**Alanine--tRNA ligase (LOC100788271), Glycine max**

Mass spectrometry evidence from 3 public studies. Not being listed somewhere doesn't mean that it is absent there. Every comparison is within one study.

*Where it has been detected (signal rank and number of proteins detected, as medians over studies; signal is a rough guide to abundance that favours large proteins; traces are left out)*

  alternative protein food [no. 720 of 4300 (1 study)]
  seed [no. 850 of 3500 (1 study)]
  leaf [no. 880 of 1900 (1 study)]